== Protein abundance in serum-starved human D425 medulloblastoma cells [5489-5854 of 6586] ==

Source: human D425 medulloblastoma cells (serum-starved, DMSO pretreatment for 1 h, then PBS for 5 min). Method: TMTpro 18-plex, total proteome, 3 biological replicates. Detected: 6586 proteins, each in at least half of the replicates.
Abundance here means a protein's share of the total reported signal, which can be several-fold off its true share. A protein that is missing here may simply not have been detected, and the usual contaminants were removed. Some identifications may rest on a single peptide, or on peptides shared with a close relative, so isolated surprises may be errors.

5489. IRAK4 (Interleukin-1 receptor-associated kinase 4): 5.4 ppm
5490. PIK3CA (Phosphatidylinositol 4,5-bisphosphate 3-kinase catalytic subunit alpha isoform): 5.4 ppm
5491. PPP1CB (Serine/threonine-protein phosphatase PP1-beta catalytic subunit): 5.4 ppm
5492. TNIP1 (TNFAIP3-interacting protein 1): 5.4 ppm
5493. UBP1 (Upstream-binding protein 1): 5.4 ppm
5494. SLC6A6 (Sodium- and chloride-dependent taurine transporter): 5.4 ppm
5495. MSL3 (MSL complex subunit 3): 5.4 ppm
5496. TMEM120B (Transmembrane protein 120B): 5.4 ppm
5497. CAMK2G (Calcium/calmodulin-dependent protein kinase type II subunit gamma): 5.4 ppm
5498. ATG9A (Autophagy-related protein 9A): 5.4 ppm
5499. SMG6 (Telomerase-binding protein EST1A): 5.4 ppm
5500. ANGEL2 (Protein angel homolog 2): 5.3 ppm
5501. RBL1 (Retinoblastoma-like protein 1): 5.3 ppm
5502. NAPB (Beta-soluble NSF attachment protein): 5.3 ppm
5503. BUB1 (Mitotic checkpoint serine/threonine-protein kinase BUB1): 5.3 ppm
5504. PEX16 (Peroxisomal membrane protein PEX16): 5.3 ppm
5505. TUT7 (Terminal uridylyltransferase 7): 5.3 ppm
5506. AP3S2 (AP-3 complex subunit sigma-2): 5.3 ppm
5507. MED26 (Mediator of RNA polymerase II transcription subunit 26): 5.3 ppm
5508. SENP5 (Sentrin-specific protease 5): 5.3 ppm
5509. RANBP10 (Ran-binding protein 10): 5.3 ppm
5510. ARHGEF11 (Rho guanine nucleotide exchange factor 11): 5.3 ppm
5511. ZBTB14 (Zinc finger and BTB domain-containing protein 14): 5.3 ppm
5512. MTARC2 (Mitochondrial amidoxime reducing component 2): 5.3 ppm
5513. ZNF444 (Zinc finger protein 444): 5.3 ppm
5514. ZBTB1 (Zinc finger and BTB domain-containing protein 1): 5.3 ppm
5515. TRIM27 (Zinc finger protein RFP): 5.3 ppm
5516. ALG6 (Dolichyl pyrophosphate Man9GlcNAc2 alpha-1,3-glucosyltransferase): 5.3 ppm
5517. INTS5 (Integrator complex subunit 5): 5.3 ppm
5518. IMPA2 (Inositol monophosphatase 2): 5.3 ppm
5519. SULT1A4 (Sulfotransferase 1A4): 5.3 ppm
5520. USP40 (Ubiquitin carboxyl-terminal hydrolase 40): 5.2 ppm
5521. ZRSR2 (U2 small nuclear ribonucleoprotein auxiliary factor 35 kDa subunit-related protein 2): 5.2 ppm
5522. COP1 (E3 ubiquitin-protein ligase COP1): 5.2 ppm
5523. CABIN1 (Calcineurin-binding protein cabin-1): 5.2 ppm
5524. FAM117B (Protein FAM117B): 5.2 ppm
5525. RALYL (RNA-binding Raly-like protein): 5.2 ppm
5526. SELENON (Selenoprotein N): 5.2 ppm
5527. CDCA3 (Cell division cycle-associated protein 3): 5.2 ppm
5528. PCMTD2 (Protein-L-isoaspartate O-methyltransferase domain-containing protein 2): 5.2 ppm
5529. FCHO2 (F-BAR domain only protein 2): 5.2 ppm
5530. ARL8B (ADP-ribosylation factor-like protein 8B): 5.2 ppm
5531. SPRYD7 (SPRY domain-containing protein 7): 5.2 ppm
5532. ZNF316 (Zinc finger protein 316): 5.2 ppm
5533. IMP3 (U3 small nucleolar ribonucleoprotein protein IMP3): 5.2 ppm
5534. MASTL (Serine/threonine-protein kinase greatwall): 5.2 ppm
5535. MSRB2 (Methionine-R-sulfoxide reductase B2, mitochondrial): 5.2 ppm
5536. MUS81 (Structure-specific endonuclease subunit MUS81): 5.2 ppm
5537. MXRA5 (Matrix-remodeling-associated protein 5): 5.2 ppm
5538. NME4 (Nucleoside diphosphate kinase, mitochondrial): 5.2 ppm
5539. PXK (PX domain-containing protein kinase-like protein): 5.2 ppm
5540. JAM2 (Junctional adhesion molecule B): 5.2 ppm
5541. ZCRB1 (Zinc finger CCHC-type and RNA-binding motif-containing protein 1): 5.2 ppm
5542. MAPKAPK5 (MAP kinase-activated protein kinase 5): 5.2 ppm
5543. GDAP2 (Ganglioside-induced differentiation-associated protein 2): 5.2 ppm
5544. SMYD5 (Protein-lysine N-trimethyltransferase SMYD5): 5.2 ppm
5545. INPP5F (Phosphatidylinositide phosphatase SAC2): 5.1 ppm
5546. DOK1 (Docking protein 1): 5.1 ppm
5547. NFYB (Nuclear transcription factor Y subunit beta): 5.1 ppm
5548. CISD1 (CDGSH iron-sulfur domain-containing protein 1): 5.1 ppm
5549. ZNF385A (Zinc finger protein 385A): 5.1 ppm
5550. ALG11 (GDP-Man:Man(3)GlcNAc(2)-PP-Dol alpha-1,2-mannosyltransferase): 5.1 ppm
5551. FBXL4 (F-box/LRR-repeat protein 4): 5.1 ppm
5552. OTUD5 (OTU domain-containing protein 5): 5.1 ppm
5553. RAB39B (Ras-related protein Rab-39B): 5.1 ppm
5554. SSBP3 (Single-stranded DNA-binding protein 3): 5.1 ppm
5555. SNAPIN (SNARE-associated protein Snapin): 5.1 ppm
5556. CCDC117 (Coiled-coil domain-containing protein 117): 5.1 ppm
5557. TTYH2 (Protein tweety homolog 2): 5.1 ppm
5558. ANKRD46 (Ankyrin repeat domain-containing protein 46): 5.1 ppm
5559. UGGT2 (UDP-glucose:glycoprotein glucosyltransferase 2): 5.1 ppm
5560. SNX33 (Sorting nexin-33): 5.1 ppm
5561. PLD3 (5'-3' exonuclease PLD3): 5.1 ppm
5562. FAIM (Fas apoptotic inhibitory molecule 1): 5.1 ppm
5563. TAF1B (TATA box-binding protein-associated factor RNA polymerase I subunit B): 5.1 ppm
5564. ABHD6 (Monoacylglycerol lipase ABHD6): 5.1 ppm
5565. DUSP12 (Dual specificity protein phosphatase 12): 5.1 ppm
5566. ING1 (Inhibitor of growth protein 1): 5.1 ppm
5567. PHYHIP (Phytanoyl-CoA hydroxylase-interacting protein): 5.1 ppm
5568. TLK1 (Serine/threonine-protein kinase tousled-like 1): 5.1 ppm
5569. SP2 (Transcription factor Sp2): 5.1 ppm
5570. ILRUN (Protein ILRUN): 5.1 ppm
5571. GRAMD4 (GRAM domain-containing protein 4): 5 ppm
5572. ZWINT (Outer kinetochore KNL1 complex subunit ZWINT): 5 ppm
5573. STX8 (Syntaxin-8): 5 ppm
5574. RAD17 (Cell cycle checkpoint protein RAD17): 5 ppm
5575. KLHL7 (Kelch-like protein 7): 5 ppm
5576. BLTP2 (Bridge-like lipid transfer protein family member 2): 5 ppm
5577. ALG10 (Dol-P-Glc:Glc(2)Man(9)GlcNAc(2)-PP-Dol alpha-1,2-glucosyltransferase): 5 ppm
5578. SSBP4 (Single-stranded DNA-binding protein 4): 5 ppm
5579. FZD1 (Frizzled-1): 5 ppm
5580. RLIG1 (RNA ligase 1): 5 ppm
5581. ARL15 (ADP-ribosylation factor-like protein 15): 5 ppm
5582. LRFN5 (Leucine-rich repeat and fibronectin type-III domain-containing protein 5): 5 ppm
5583. DIXDC1 (Dixin): 5 ppm
5584. COPRS (Coordinator of PRMT5 and differentiation stimulator): 5 ppm
5585. ZNF324 (Zinc finger protein 324A): 5 ppm
5586. POLR3G (DNA-directed RNA polymerase III subunit RPC7): 5 ppm
5587. MLYCD (Malonyl-CoA decarboxylase, mitochondrial): 5 ppm
5588. RAB6B (Ras-related protein Rab-6B): 5 ppm
5589. AKAP10 (A-kinase anchor protein 10, mitochondrial): 5 ppm
5590. ACAA1 (3-ketoacyl-CoA thiolase, peroxisomal): 5 ppm
5591. RNF169 (E3 ubiquitin-protein ligase RNF169): 4.9 ppm
5592. SMAD2 (Mothers against decapentaplegic homolog 2): 4.9 ppm
5593. ZCCHC7 (Zinc finger CCHC domain-containing protein 7): 4.9 ppm
5594. SELENOH (Selenoprotein H): 4.9 ppm
5595. MAD2L1BP (MAD2L1-binding protein): 4.9 ppm
5596. ACSF2 (Medium-chain acyl-CoA ligase ACSF2, mitochondrial): 4.9 ppm
5597. NIP7 (60S ribosome subunit biogenesis protein NIP7 homolog): 4.9 ppm
5598. NUDT19 (Acyl-coenzyme A diphosphatase NUDT19): 4.9 ppm
5599. EMB (Embigin): 4.9 ppm
5600. TMEM181 (Transmembrane protein 181): 4.9 ppm
5601. SLC39A6 (Zinc transporter ZIP6): 4.9 ppm
5602. CRELD2 (Protein disulfide isomerase CRELD2): 4.9 ppm
5603. SSBP2 (Single-stranded DNA-binding protein 2): 4.9 ppm
5604. TNRC6A (Trinucleotide repeat-containing gene 6A protein): 4.9 ppm
5605. PDE4D (3',5'-cyclic-AMP phosphodiesterase 4D): 4.9 ppm
5606. NPC1 (NPC intracellular cholesterol transporter 1): 4.9 ppm
5607. TMEM87A (Transmembrane protein 87A): 4.8 ppm
5608. CECR2 (Chromatin remodeling regulator CECR2): 4.8 ppm
5609. SMYD2 (N-lysine methyltransferase SMYD2): 4.8 ppm
5610. KCTD9 (BTB/POZ domain-containing protein KCTD9): 4.8 ppm
5611. NMNAT1 (Nicotinamide/nicotinic acid mononucleotide adenylyltransferase 1): 4.8 ppm
5612. TMPPE (Transmembrane protein with metallophosphoesterase domain): 4.8 ppm
5613. SPC25 (Kinetochore protein Spc25): 4.8 ppm
5614. HDHD3 (Haloacid dehalogenase-like hydrolase domain-containing protein 3): 4.8 ppm
5615. MIS18BP1 (Mis18-binding protein 1): 4.8 ppm
5616. DAB2 (Disabled homolog 2): 4.8 ppm
5617. PDZK1P1 (Putative PDZ domain-containing protein PDZK1P1): 4.8 ppm
5618. LYZ (Lysozyme C): 4.8 ppm
5619. FRA10AC1 (Protein FRA10AC1): 4.8 ppm
5620. UBL7 (Ubiquitin-like protein 7): 4.7 ppm
5621. MIDEAS (Mitotic deacetylase-associated SANT domain protein): 4.7 ppm
5622. UEVLD (Ubiquitin-conjugating enzyme E2 variant 3): 4.7 ppm
5623. PRKD3 (Serine/threonine-protein kinase D3): 4.7 ppm
5624. PIGA (Phosphatidylinositol N-acetylglucosaminyltransferase subunit A): 4.7 ppm
5625. TRAM1 (Translocating chain-associated membrane protein 1): 4.7 ppm
5626. DFFB (DNA fragmentation factor subunit beta): 4.7 ppm
5627. LPGAT1 (Acyl-CoA:lysophosphatidylglycerol acyltransferase 1): 4.7 ppm
5628. SEPSECS (O-phosphoseryl-tRNA(Sec) selenium transferase): 4.7 ppm
5629. TTI1 (TELO2-interacting protein 1 homolog): 4.7 ppm
5630. ZNF346 (Zinc finger protein 346): 4.7 ppm
5631. HSP90AB4P (Putative heat shock protein HSP 90-beta 4): 4.7 ppm
5632. XPNPEP3 (Xaa-Pro aminopeptidase 3): 4.7 ppm
5633. ZNHIT3 (Zinc finger HIT domain-containing protein 3): 4.7 ppm
5634. ETAA1 (Ewing's tumor-associated antigen 1): 4.7 ppm
5635. ZNF608 (Zinc finger protein 608): 4.7 ppm
5636. IFI30 (Gamma-interferon-inducible lysosomal thiol reductase): 4.6 ppm
5637. ASTN2 (Astrotactin-2): 4.6 ppm
5638. MAK16 (Protein MAK16 homolog): 4.6 ppm
5639. RD3 (Protein RD3): 4.6 ppm
5640. CNOT6L (CCR4-NOT transcription complex subunit 6-like): 4.6 ppm
5641. ZNF629 (Zinc finger protein 629): 4.6 ppm
5642. NDUFC1 (NADH dehydrogenase [ubiquinone] 1 subunit C1, mitochondrial): 4.6 ppm
5643. ASB3 (Ankyrin repeat and SOCS box protein 3): 4.6 ppm
5644. DNAH17 (Dynein axonemal heavy chain 17): 4.6 ppm
5645. PLEKHF2 (Pleckstrin homology domain-containing family F member 2): 4.6 ppm
5646. IFT56 (Intraflagellar transport protein 56): 4.6 ppm
5647. E2F3 (Transcription factor E2F3): 4.6 ppm
5648. KRIT1 (Krev interaction trapped protein 1): 4.6 ppm
5649. COX20 (Cytochrome c oxidase assembly protein COX20, mitochondrial): 4.6 ppm
5650. TRPT1 (tRNA 2'-phosphotransferase 1): 4.5 ppm
5651. TRIM4 (E3 ubiquitin-protein ligase TRIM4): 4.5 ppm
5652. IGSF8 (Immunoglobulin superfamily member 8): 4.5 ppm
5653. TRAPPC4 (Trafficking protein particle complex subunit 4): 4.5 ppm
5654. MAML2 (Mastermind-like protein 2): 4.5 ppm
5655. SPATA20 (Spermatogenesis-associated protein 20): 4.5 ppm
5656. YAF2 (YY1-associated factor 2): 4.5 ppm
5657. TIFA (TRAF-interacting protein with FHA domain-containing protein A): 4.5 ppm
5658. NUDT16 (U8 snoRNA-decapping enzyme): 4.5 ppm
5659. TADA3 (Transcriptional adapter 3): 4.5 ppm
5660. EIF2AK1 (Eukaryotic translation initiation factor 2-alpha kinase 1): 4.5 ppm
5661. SEMA3F (Semaphorin-3F): 4.5 ppm
5662. NUS1 (Dehydrodolichyl diphosphate synthase complex subunit NUS1): 4.5 ppm
5663. KCNJ11 (ATP-sensitive inward rectifier potassium channel 11): 4.5 ppm
5664. PTS (6-pyruvoyl tetrahydrobiopterin synthase): 4.5 ppm
5665. RCBTB1 (RCC1 and BTB domain-containing protein 1): 4.5 ppm
5666. FAAP100 (Fanconi anemia core complex-associated protein 100): 4.5 ppm
5667. TAF12 (Transcription initiation factor TFIID subunit 12): 4.5 ppm
5668. FOXJ3 (Forkhead box protein J3): 4.5 ppm
5669. LRIF1 (Ligand-dependent nuclear receptor-interacting factor 1): 4.5 ppm
5670. REEP2 (Receptor expression-enhancing protein 2): 4.5 ppm
5671. SBF2 (Myotubularin-related protein 13): 4.5 ppm
5672. BRAF (Serine/threonine-protein kinase B-raf): 4.5 ppm
5673. SEMA3A (Semaphorin-3A): 4.5 ppm
5674. TMEM201 (Transmembrane protein 201): 4.5 ppm
5675. PPP2R5A (Serine/threonine-protein phosphatase 2A 56 kDa regulatory subunit alpha isoform): 4.5 ppm
5676. TGFBR3 (Transforming growth factor beta receptor type 3): 4.5 ppm
5677. SYN2 (Synapsin-2): 4.4 ppm
5678. XPR1 (Solute carrier family 53 member 1): 4.4 ppm
5679. FBXL12 (F-box/LRR-repeat protein 12): 4.4 ppm
5680. SPINDOC (Spindlin interactor and repressor of chromatin-binding protein): 4.4 ppm
5681. CALCOCO1 (Calcium-binding and coiled-coil domain-containing protein 1): 4.4 ppm
5682. NT5C (5'(3')-deoxyribonucleotidase, cytosolic type): 4.4 ppm
5683. IFT25 (Intraflagellar transport protein 25 homolog): 4.4 ppm
5684. SLC4A7 (Sodium bicarbonate cotransporter 3): 4.4 ppm
5685. C14orf119 (Uncharacterized protein C14orf119): 4.4 ppm
5686. MFSD11 (UNC93-like protein MFSD11): 4.4 ppm
5687. PJA1 (E3 ubiquitin-protein ligase Praja-1): 4.4 ppm
5688. ZNF667 (Zinc finger protein 667): 4.4 ppm
5689. SCMH1 (Polycomb protein SCMH1): 4.4 ppm
5690. TFE3 (Transcription factor E3): 4.3 ppm
5691. RCAN3 (Calcipressin-3): 4.3 ppm
5692. E2F4 (Transcription factor E2F4): 4.3 ppm
5693. TMEM263 (Transmembrane protein 263): 4.3 ppm
5694. RMI2 (RecQ-mediated genome instability protein 2): 4.3 ppm
5695. ZNF644 (Zinc finger protein 644): 4.3 ppm
5696. FEM1B (Protein fem-1 homolog B): 4.3 ppm
5697. MUL1 (Mitochondrial ubiquitin ligase activator of NFKB 1): 4.3 ppm
5698. SLC16A10 (Monocarboxylate transporter 10): 4.3 ppm
5699. MRPS17 (Small ribosomal subunit protein uS17m): 4.3 ppm
5700. FIG4 (Polyphosphoinositide phosphatase): 4.3 ppm
5701. PTPRA (Receptor-type tyrosine-protein phosphatase alpha): 4.3 ppm
5702. KIAA1143 (Uncharacterized protein KIAA1143): 4.3 ppm
5703. SLC31A1 (High affinity copper uptake protein 1): 4.3 ppm
5704. B4GALT4 (Beta-1,4-galactosyltransferase 4): 4.2 ppm
5705. MRPS24 (Small ribosomal subunit protein uS3m): 4.2 ppm
5706. ZNF260 (Zinc finger protein 260): 4.2 ppm
5707. HIVEP1 (Zinc finger protein 40): 4.2 ppm
5708. LAMTOR3 (Ragulator complex protein LAMTOR3): 4.2 ppm
5709. LGALSL (Galectin-related protein): 4.2 ppm
5710. TTC17 (Tetratricopeptide repeat protein 17): 4.2 ppm
5711. TNKS (Poly [ADP-ribose] polymerase tankyrase-1): 4.2 ppm
5712. KIF21B (Kinesin-like protein KIF21B): 4.2 ppm
5713. SNAPC4 (snRNA-activating protein complex subunit 4): 4.2 ppm
5714. POMT1 (Protein O-mannosyl-transferase 1): 4.2 ppm
5715. GNAI3 (Guanine nucleotide-binding protein G(i) subunit alpha-3): 4.2 ppm
5716. C17orf58 (UPF0450 protein C17orf58): 4.2 ppm
5717. MAGEC2 (Melanoma-associated antigen C2): 4.2 ppm
5718. SIRT3 (NAD-dependent protein deacetylase sirtuin-3, mitochondrial): 4.1 ppm
5719. MITD1 (MIT domain-containing protein 1): 4.1 ppm
5720. NCOA4 (Nuclear receptor coactivator 4): 4.1 ppm
5721. EZH1 (Histone-lysine N-methyltransferase EZH1): 4.1 ppm
5722. GEMIN6 (Gem-associated protein 6): 4.1 ppm
5723. ODF2 (Outer dense fiber protein 2): 4.1 ppm
5724. USP6NL (USP6 N-terminal-like protein): 4.1 ppm
5725. SGK3 (Serine/threonine-protein kinase Sgk3): 4.1 ppm
5726. SETD1B (Histone-lysine N-methyltransferase SETD1B): 4.1 ppm
5727. USP1 (Ubiquitin carboxyl-terminal hydrolase 1): 4.1 ppm
5728. MT-CYB (Cytochrome b): 4.1 ppm
5729. BLTP1 (Bridge-like lipid transfer protein family member 1): 4.1 ppm
5730. FRMD8 (FERM domain-containing protein 8): 4.1 ppm
5731. MMS22L (Protein MMS22-like): 4.1 ppm
5732. DOCK4 (Dedicator of cytokinesis protein 4): 4.1 ppm
5733. F11R (Junctional adhesion molecule A): 4.1 ppm
5734. WDFY3 (WD repeat and FYVE domain-containing protein 3): 4.1 ppm
5735. BORCS7 (BLOC-1-related complex subunit 7): 4.1 ppm
5736. CXXC1 (CXXC-type zinc finger protein 1): 4.1 ppm
5737. OMA1 (Metalloendopeptidase OMA1, mitochondrial): 4.1 ppm
5738. SASH1 (SAM and SH3 domain-containing protein 1): 4 ppm
5739. OSTF1 (Osteoclast-stimulating factor 1): 4 ppm
5740. SLC35B4 (Nucleotide sugar transporter SLC35B4): 4 ppm
5741. POLD4 (DNA polymerase delta subunit 4): 4 ppm
5742. PTPRJ (Receptor-type tyrosine-protein phosphatase eta): 4 ppm
5743. RFX3 (Transcription factor RFX3): 4 ppm
5744. KIAA2013 (Uncharacterized protein KIAA2013): 4 ppm
5745. WASHC2C (WASH complex subunit 2C): 4 ppm
5746. POLE2 (DNA polymerase epsilon subunit 2): 4 ppm
5747. VPS54 (Vacuolar protein sorting-associated protein 54): 4 ppm
5748. PPM1D (Protein phosphatase 1D): 4 ppm
5749. ARL4D (ADP-ribosylation factor-like protein 4D): 4 ppm
5750. LRRC8A (Volume-regulated anion channel subunit LRRC8A): 4 ppm
5751. SSX2IP (Afadin- and alpha-actinin-binding protein): 4 ppm
5752. CMIP (C-Maf-inducing protein): 4 ppm
5753. SENP2 (Sentrin-specific protease 2): 4 ppm
5754. CTSF (Cathepsin F): 4 ppm
5755. NFASC (Neurofascin): 4 ppm
5756. UQCC4 (Ubiquinol-cytochrome c reductase complex assembly factor 4): 3.9 ppm
5757. CNPY4 (Protein canopy homolog 4): 3.9 ppm
5758. HMGCS2 (Hydroxymethylglutaryl-CoA synthase, mitochondrial): 3.9 ppm
5759. MFSD5 (Molybdate-anion transporter): 3.9 ppm
5760. B3GALT6 (Beta-1,3-galactosyltransferase 6): 3.9 ppm
5761. PCP2 (Purkinje cell protein 2 homolog): 3.9 ppm
5762. CEP128 (Centrosomal protein of 128 kDa): 3.9 ppm
5763. FCSK (L-fucose kinase): 3.9 ppm
5764. GOLGA1 (Golgin subfamily A member 1): 3.9 ppm
5765. MTMR14 (Phosphatidylinositol-3,5-bisphosphate 3-phosphatase MTMR14): 3.9 ppm
5766. SLC43A1 (Large neutral amino acids transporter small subunit 3): 3.9 ppm
5767. GPN1 (GPN-loop GTPase 1): 3.9 ppm
5768. IL1RAP (Interleukin-1 receptor accessory protein): 3.9 ppm
5769. MAN1A1 (Mannosyl-oligosaccharide 1,2-alpha-mannosidase IA): 3.9 ppm
5770. KDM8 (Bifunctional peptidase and arginyl-hydroxylase JMJD5): 3.9 ppm
5771. POU2F1 (POU domain, class 2, transcription factor 1): 3.9 ppm
5772. ABCA5 (Cholesterol transporter ABCA5): 3.9 ppm
5773. ZCCHC4 (rRNA N(6)-adenosine-methyltransferase ZCCHC4): 3.9 ppm
5774. ADAT3 (Probable inactive tRNA-specific adenosine deaminase-like protein 3): 3.9 ppm
5775. HUS1 (Checkpoint protein HUS1): 3.9 ppm
5776. TAB2 (TGF-beta-activated kinase 1 and MAP3K7-binding protein 2): 3.8 ppm
5777. RAB6D (Ras-related protein Rab-6D): 3.8 ppm
5778. ACTR5 (Actin-related protein 5): 3.8 ppm
5779. BLOC1S6 (Biogenesis of lysosome-related organelles complex 1 subunit 6): 3.8 ppm
5780. PANX1 (Pannexin-1): 3.8 ppm
5781. UQCC3 (Ubiquinol-cytochrome-c reductase complex assembly factor 3): 3.8 ppm
5782. MIS12 (Protein MIS12 homolog): 3.8 ppm
5783. Q6ZSR9 (Uncharacterized protein FLJ45252): 3.8 ppm
5784. TUBE1 (Tubulin epsilon chain): 3.8 ppm
5785. CYP27B1 (25-hydroxyvitamin D-1 alpha hydroxylase, mitochondrial): 3.8 ppm
5786. PSMG3 (Proteasome assembly chaperone 3): 3.8 ppm
5787. PLCB4 (1-phosphatidylinositol 4,5-bisphosphate phosphodiesterase beta-4): 3.8 ppm
5788. SAMD11 (Sterile alpha motif domain-containing protein 11): 3.8 ppm
5789. CEP78 (Centrosomal protein of 78 kDa): 3.8 ppm
5790. REEP1 (Receptor expression-enhancing protein 1): 3.8 ppm
5791. SEPHS2 (Selenide, water dikinase 2): 3.8 ppm
5792. ZHX3 (Zinc fingers and homeoboxes protein 3): 3.8 ppm
5793. CAMKMT (Calmodulin-lysine N-methyltransferase): 3.8 ppm
5794. NFKBIL1 (NF-kappa-B inhibitor-like protein 1): 3.8 ppm
5795. SV2B (Synaptic vesicle glycoprotein 2B): 3.8 ppm
5796. SOX4 (Transcription factor SOX-4): 3.7 ppm
5797. SH3RF1 (E3 ubiquitin-protein ligase SH3RF1): 3.7 ppm
5798. FAM177A1 (Protein FAM177A1): 3.7 ppm
5799. TRPV2 (Transient receptor potential cation channel subfamily V member 2): 3.7 ppm
5800. LRP4 (Low-density lipoprotein receptor-related protein 4): 3.7 ppm
5801. DMTN (Dematin): 3.7 ppm
5802. PPM1L (Protein phosphatase 1L): 3.7 ppm
5803. NEK4 (Serine/threonine-protein kinase Nek4): 3.7 ppm
5804. SPG11 (Spatacsin): 3.7 ppm
5805. ETHE1 (Persulfide dioxygenase ETHE1, mitochondrial): 3.7 ppm
5806. CAMKK1 (Calcium/calmodulin-dependent protein kinase kinase 1): 3.7 ppm
5807. Mgu (Uroporphyrinogen-III synthase): 3.7 ppm
5808. TMLHE (Trimethyllysine dioxygenase, mitochondrial): 3.7 ppm
5809. MED13L (Mediator of RNA polymerase II transcription subunit 13-like): 3.7 ppm
5810. HAUS2 (HAUS augmin-like complex subunit 2): 3.7 ppm
5811. PDF (Peptide deformylase, mitochondrial): 3.7 ppm
5812. SHCBP1 (SHC SH2 domain-binding protein 1): 3.7 ppm
5813. BBS4 (BBSome complex member BBS4): 3.7 ppm
5814. SLC66A2 (Solute carrier family 66 member 2): 3.7 ppm
5815. ZKSCAN1 (Zinc finger protein with KRAB and SCAN domains 1): 3.7 ppm
5816. HECTD4 (Probable E3 ubiquitin-protein ligase HECTD4): 3.6 ppm
5817. PDK2 ([Pyruvate dehydrogenase (acetyl-transferring)] kinase isozyme 2, mitochondrial): 3.6 ppm
5818. KLHL8 (Kelch-like protein 8): 3.6 ppm
5819. TRIM11 (E3 ubiquitin-protein ligase TRIM11): 3.6 ppm
5820. ALAS1 (5-aminolevulinate synthase, non-specific, mitochondrial): 3.6 ppm
5821. NRF1 (Nuclear respiratory factor 1): 3.6 ppm
5822. FBH1 (F-box DNA helicase 1): 3.6 ppm
5823. ZSCAN29 (Zinc finger and SCAN domain-containing protein 29): 3.6 ppm
5824. KHNYN (Protein KHNYN): 3.6 ppm
5825. DNA2 (DNA replication ATP-dependent helicase/nuclease DNA2): 3.6 ppm
5826. MAP3K2 (Mitogen-activated protein kinase kinase kinase 2): 3.6 ppm
5827. GTPBP2 (GTP-binding protein 2): 3.6 ppm
5828. ZBTB44 (Zinc finger and BTB domain-containing protein 44): 3.6 ppm
5829. PCGF3 (Polycomb group RING finger protein 3): 3.6 ppm
5830. AP4S1 (AP-4 complex subunit sigma-1): 3.5 ppm
5831. SMAD5 (Mothers against decapentaplegic homolog 5): 3.5 ppm
5832. GPX1 (Glutathione peroxidase 1): 3.5 ppm
5833. LARP1B (La-related protein 1B): 3.5 ppm
5834. FAM3A (Protein FAM3A): 3.5 ppm
5835. PGGHG (Protein-glucosylgalactosylhydroxylysine glucosidase): 3.5 ppm
5836. SEC61A2 (Protein transport protein Sec61 subunit alpha isoform 2): 3.5 ppm
5837. KBTBD8 (Kelch repeat and BTB domain-containing protein 8): 3.5 ppm
5838. GIGYF1 (GRB10-interacting GYF protein 1): 3.5 ppm
5839. ZNF292 (Zinc finger protein 292): 3.5 ppm
5840. CDKN2C (Cyclin-dependent kinase 4 inhibitor C): 3.5 ppm
5841. FAM193A (Protein FAM193A): 3.5 ppm
5842. ALKBH2 (DNA oxidative demethylase ALKBH2): 3.5 ppm
5843. CENPX (Centromere protein X): 3.5 ppm
5844. MINDY2 (Ubiquitin carboxyl-terminal hydrolase MINDY-2): 3.5 ppm
5845. LRCH4 (Leucine-rich repeat and calponin homology domain-containing protein 4): 3.5 ppm
5846. RFXANK (DNA-binding protein RFXANK): 3.5 ppm
5847. TMEM135 (Transmembrane protein 135): 3.4 ppm
5848. LRATD2 (Protein LRATD2): 3.4 ppm
5849. CUL7 (Cullin-7): 3.4 ppm
5850. MAPKAP1 (Target of rapamycin complex 2 subunit MAPKAP1): 3.4 ppm
5851. OIP5 (Protein Mis18-beta): 3.4 ppm
5852. IFT46 (Intraflagellar transport protein 46 homolog): 3.4 ppm
5853. PTTG1 (Securin): 3.4 ppm
5854. PIGN (GPI ethanolamine phosphate transferase 1): 3.4 ppm